Title: Protein composition of whole liver from 10-day-old mice in a spinal muscular atrophy model colony [1-471 of 2830]

Whole livers were taken from mice at postnatal day 10 and profiled by label-free data-independent acquisition mass spectrometry. The animals were wild-type controls, heterozygous carriers and 'Taiwanese' spinal muscular atrophy (SMA) model mice, which lack mouse Smn and depend on a human SMN2 transgene that makes only small amounts of full-length SMN protein. All genotypes are pooled here. The wild-type animals came from a C57BL/6 background, while carriers and SMA mice were littermates on a mixed FVB/N × C57BL/6 background.

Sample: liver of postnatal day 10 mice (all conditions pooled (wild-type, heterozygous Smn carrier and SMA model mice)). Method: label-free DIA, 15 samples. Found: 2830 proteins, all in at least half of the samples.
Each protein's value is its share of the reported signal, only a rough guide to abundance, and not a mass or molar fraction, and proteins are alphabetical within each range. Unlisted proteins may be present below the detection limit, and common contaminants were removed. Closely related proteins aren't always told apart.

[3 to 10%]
gene	protein id
Actb/Actg1	P60710
H2ac20/Hist2h2aa1	Q64523
Hmgcs2	P54869

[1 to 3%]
gene name	protein id
Alb	P07724
Aldob	Q91Y97
Atp5f1b	P56480
Bhmt	O35490
Eef1a1	P10126
Glud1	P26443
H2bc3	Q64475
Ldha	P06151
Prdx1	P35700
Rgn	Q64374

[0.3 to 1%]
gene name	protein id
Acaa2	Q8BWT1
Acat1	Q8QZT1
Arg1	Q61176
Ass1	P16460
Atp5f1a	Q03265
Bdh1	Q80XN0
Cps1	Q8C196
Etfa	Q99LC5
Etfb	Q9DCW4
Fabp1	P12710
Fabp5	Q05816
Fah	P35505
Fbp1	Q9QXD6
Gapdh	P16858
Got2	P05202
Grhpr	Q91Z53
Gsta3	P30115
H4c1	P62806
Hba	P01942
Hbb-b1	P02088
Hsp90b1	P08113
Hspa5	P20029
Hspa8	P63017
Hspd1	P63038
Hspe1	Q64433
Kyat3	Q71RI9
Mat1a	Q91X83
Mdh1	P14152
Mif	P34884
Nme2	Q01768
Otc	P11725
P4hb	P09103
Pc	Q05920
Ppia	P17742
Rida	P52760
Scp2	P32020
Sod1	P08228
Sord	Q64442
Tst	P52196
Tubb4b	P68372

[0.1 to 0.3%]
gene	accession
Abhd14b	Q8VCR7
Acadl	P51174
Acadm	P45952
Acads	Q07417
Acadvl	P50544
Acsl1	P41216
Adh1	P00329
Afp	P02772
Agxt	O35423
Ahcy	P50247
Ak2	Q9WTP6
Akr1c6	P70694
Akr1d1	Q8VCX1
Aldh1b1	Q9CZS1
Aldh1l1	Q8R0Y6
Aldh2	P47738
Aldh4a1	Q8CHT0
Apoa1	Q00623
Apoe	P08226
Atox1	O08997
Atp5f1c	Q91VR2
Atp5pf	P97450
Bsg	P18572
Ca3	P16015
Calr	P14211
Cat	P24270
Cbr1	P48758
Ces1d	Q8VCT4
Ces2e	Q8BK48
Cfl1	P18760
Cltc	Q68FD5
Csad	Q9DBE0
Cth	Q8VCN5
Ctsd	P18242
Cyb5a	P56395
Cyp2a12	P56593
Cyp2d10	P24456
Cyp2d26	Q8CIM7
Cyp2e1	Q05421
Ddost	O54734
Ddt	O35215
Decr1	Q9CQ62
Decr2	Q9WV68
Dld	O08749
Dlst	Q9D2G2
Dmgdh	Q9DBT9
Eci1	P42125
Eef1b	O70251
Eef1d	P57776
Eef2	P58252
Eif4a1	P60843
Eif5a	P63242
Eno1	P17182
Ephx2	P34914
Fau	P62862
Fh	P97807
Gnmt	Q9QXF8
Got1	P05201
Gpd1	P13707
Gstm1	P10649
Gsto1	O09131
Gstp1	P19157
H1-4	P43274
H3c1/H3c2	P68433
Hacl1	Q9QXE0
Hadh	Q61425
Hadha	Q8BMS1
Hadhb	Q99JY0
Hint1	P70349
Hnrnpk	P61979
Hoga1	Q9DCU9
Hpd	P49429
Hsd17b10	O08756
Hsd17b4	P51660
Hsp90ab1	P11499
Hspa9	P38647
Idh2	P54071
Krt8	P11679
Mdh2	P08249
Mettl26	Q9DCS2
Myl6	Q60605
Pah	P16331
Pcbp1	P60335
Pdia3	P27773
Pdia6	Q922R8
Pfn1	P62962
Pgk1	P09411
Ppa1	Q9D819
Ppib	P24369
Prdx2	Q61171
Prdx4	O08807
Prdx5	P99029
Prdx6	O08709
Pygl	Q9ET01
Qprt	Q91X91
Ran	P62827
Rdh7	O88451
Rpl10a	P53026
Rpl12	P35979
Rpl22	P67984
Rps12	P63323
Rps21	Q9CQR2
Rps25	P62852
Rps9	Q6ZWN5
Rpsa	P14206
Sardh	Q99LB7
Sdhb	Q9CQA3
Selenbp1	P17563
Serpina1d	Q00897
Snd1	Q78PY7
Stard10	Q9JMD3
Tf	Q921I1
Tgm2	P21981
Tkfc	Q8VC30
Tkt	P40142
Tpi1	P17751
Ttr	P07309
Tuba1c	P68373
Txn	P10639
Ugt1a1	Q63886
Uox	P25688

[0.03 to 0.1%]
gene	protein id
Aarsd1	Q3THG9
Acaa1b	Q8VCH0
Acat2	Q8CAY6
Aco1	P28271
Aco2	Q99KI0
Acot4	Q8BWN8
Acsf2	Q8VCW8
Acsl5	Q8JZR0
Acsm1	Q91VA0
Acta1	P68134
Actn4	P57780
Adh5	P28474
Adk	P55264
Agmat	A2AS89
Agt	P11859
Agxt2	Q3UEG6
Ahsg	P29699
Akr1a1	Q9JII6
Akr1c13	Q8VC28
Alad	P10518
Aldh6a1	Q9EQ20
Aldh7a1	Q9DBF1
Aldh8a1	Q8BH00
Aldh9a1	Q9JLJ2
Aldoa	P05064
Amacr	O09174
Amdhd1	Q9DBA8
Amt	Q8CFA2
Anp32a	O35381
Anxa6	P14824
Apoa4	P06728
Arcn1	Q5XJY5
Arhgdia	Q99PT1
Arpc3	Q9JM76
Arpc5	Q9CPW4
Asgr1	P34927
Asl	Q91YI0
Atp1a1	Q8VDN2
Atp5f1d	Q9D3D9
Atp5me	Q06185
Atp5mf	P56135
Atp5pb	Q9CQQ7
Atp5pd	Q9DCX2
Atp5po	Q9DB20
Bckdha	P50136
Bckdhb	Q6P3A8
Blvrb	Q923D2
Bphl	Q8R164
C3	P01027
Capza1	P47753
Cbs	Q91WT9
Cct3	P80318
Cct8	P42932
Ces1	Q8VCC2
Ces2a	Q8QZR3
Ces3a	Q63880
Chdh	Q8BJ64
Cmpk1	Q9DBP5
Cndp2	Q9D1A2
Copa	Q8CIE6
Cox4i1	P19783
Cox5a	P12787
Cox6b1	P56391
Cox6c	Q9CPQ1
Cox7a2	P48771
Cpox	P36552
Cpt1a	P97742
Cpt2	P52825
Crot	Q9DC50
Cryz	P47199
Ctsb	P10605
Ctsz	Q9WUU7
Cyc1	Q9D0M3
Cycs	P62897
Cyp2c40	P56657
Cyp2d9	P11714
Dbt	P53395
Ddx39b	Q9Z1N5
Ddx5	Q61656
Dhrs1	Q99L04
Dhrs4	Q99LB2
Dpyd	Q8CHR6
Dpys	Q9EQF5
Ech1	O35459
Echdc2	Q3TLP5
Echdc3	Q9D7J9
Echs1	Q8BH95
Eef1g	Q9D8N0
Ehhadh	Q9DBM2
Endog	O08600
Erp44	Q9D1Q6
Esd	Q9R0P3
Etfdh	Q921G7
Ethe1	Q9DCM0
Fga	E9PV24
Fkbp2	P45878
Fn1	P11276
Ftcd	Q91XD4
Galk1	Q9R0N0
Galm	Q8K157
Gamt	O35969
Ganab	Q8BHN3
Gatd3	Q9D172
Gcdh	Q60759
Gclm	O09172
Gdi2	Q61598
Gfus	P23591
Gk	Q64516
Glo1	Q9CPU0
Gm4952	Q5FW57
Gnai2	P08752
Gpi	P06745
Gpx1	P11352
Gstt1	Q64471
Gstz1	Q9WVL0
Gulo	P58710
H1-2	P15864
H2ac4/H2ac6/H2ac7/…	C0HKE1
H2az1/H2az2	P0C0S6
Haao	Q78JT3
Hagh	Q99KB8
Hao1	Q9WU19
Hdlbp	Q8VDJ3
Hebp1	Q9R257
Hgd	O09173
Hint2	Q9D0S9
Hmgb1	P63158
Hmgcl	P38060
Hnrnpa2b1	O88569
Hnrnpa3	Q8BG05
Hnrnpu	Q8VEK3
Hsd11b1	P50172
Hsd17b13	Q8VCR2
Hsd17b8	P50171
Hsp90aa1	P07901
Iah1	Q9DB29
Idh1	O88844
Iigp1	Q9QZ85
Ivd	Q9JHI5
Khsrp	Q3U0V1
Kpnb1	P70168
Krt18	P05784
Lcp1	Q61233
Lgals9	O08573
Lman1	Q9D0F3
Lmnb1	P14733
Lrrc59	Q922Q8
Maob	Q8BW75
Mgst1	Q91VS7
Mpst	Q99J99
Msn	P26041
Mtarc2	Q922Q1
Mtatp8	P03930
Mtco2	P00405
Mthfd1	Q922D8
Mttp	O08601
Myh9	Q8VDD5
Myl12b	Q3THE2
Ncl	P09405
Ndrg2	Q9QYG0
Ndufa13	Q9ERS2
Ndufa4	Q62425
Ndufb11	O09111
Ndufs1	Q91VD9
Ndufs3	Q9DCT2
Nipsnap1	O55125
Nit2	Q9JHW2
Nnt	Q61941
Ogdh	Q60597
Pabpc1	P29341
Pbld1	Q9DCG6
Pcbd1	P61458
Pcbp2	Q61990
Pck1	Q9Z2V4
Pdia4	P08003
Pdia5	Q921X9
Pebp1	P70296
Pecr	Q99MZ7
Pgam1	Q9DBJ1
Pgls	Q9CQ60
Pgm1	Q9D0F9
Phb1	P67778
Phb2	O35129
Pipox	Q9D826
Pklr	P53657
Pkm	P52480
Pnp	P23492
Por	P37040
Prdx3	P20108
Prkcsh	O08795
Psap	Q61207
Psma6	Q9QUM9
Psmb6	Q60692
Psme1	P97371
Ptbp1	P17225
Ptges3	Q9R0Q7
Pzp	Q61838
Q91V76	Q91V76
Qdpr	Q8BVI4
Rab11b	P46638
Rab1a	P62821
Rack1	P68040
Rap1b	Q99JI6
Rbp1	Q00915
Reep6	Q9JM62
Rhoa	Q9QUI0
Rnh1	Q91VI7
Rpl10	Q6ZWV3
Rpl11	Q9CXW4
Rpl13	P47963
Rpl14	Q9CR57
Rpl15	Q9CZM2
Rpl18	P35980
Rpl23	P62830
Rpl27a	P14115
Rpl30	P62889
Rpl31	P62900
Rpl32	P62911
Rpl34	Q9D1R9
Rpl35a	O55142
Rpl36	P47964
Rpl5	P47962
Rpl6	P47911
Rpl7	P14148
Rpl7a	P12970
Rpl8	P62918
Rpl9	P51410
Rplp0	P14869
Rplp2	P99027
Rpn1	Q91YQ5
Rps14	P62264
Rps15	P62843
Rps16	P14131
Rps18	P62270
Rps19	Q9CZX8
Rps2	P25444
Rps20	P60867
Rps27l	Q6ZWY3
Rps3	P62908
Rps4x	P62702
Rps6	P62754
Rps7	P62082
Rrbp1	Q99PL5
Sdha	Q8K2B3
Selenbp2	Q63836
Sephs2	P97364
Serpinc1	P32261
Sfpq	Q8VIJ6
Shmt1	P50431
Shmt2	Q9CZN7
Slc25a13	Q9QXX4
Slc25a3	Q8VEM8
Slc25a5	P51881
Slc27a2	O35488
Slc2a2	P14246
Sod2	P09671
Spr	Q64105
Srm	Q64674
Srsf3	P84104
Srsf6	Q3TWW8
Ssr4	Q62186
Sucla2	Q9Z2I9
Suclg1	Q9WUM5
Suclg2	Q9Z2I8
Sult1a1	P52840
Sumo3	Q9Z172
Suox	Q8R086
Timm8a1	Q9WVA2
Tln1	P26039
Tmed10	Q9D1D4
Tmt1b	Q9DD20
Tpt1	P63028
Trap1	Q9CQN1
Ttc36	Q8VBW8
Ttc38	A3KMP2
Tubb2a	Q7TMM9
Tubb5	P99024
Tufm	Q8BFR5
Txndc12	Q9CQU0
Txndc5	Q91W90
Txnl1	Q8CDN6
Uba1	Q02053
Ube2v2	Q9D2M8
Ugp2	Q91ZJ5
Ugt2b17	P17717
Uqcrc1	Q9CZ13
Uqcrc2	Q9DB77
Uqcrfs1	Q9CR68
Uqcrh	P99028
Uroc1	Q8VC12
Vcp	Q01853
Vdac1	Q60932
Vim	P20152
Wdr1	O88342
Xylb	Q3TNA1
Ywhag	P61982
Ywhaz	P63101

The most abundant proteins are typical of hepatocytes. They include urea cycle enzymes (Cps1, Otc, Arg1, Ass1), methionine-cycle enzymes (Bhmt, Mat1a), albumin and liver fatty acid-binding protein. The ketogenic enzymes Hmgcs2 and Bdh1 rank very high, as expected in suckling pups whose milk diet is rich in fat. Hemoglobin chains come from blood retained in the tissue, and the abundant histones reflect a whole-tissue lysate that includes nuclei.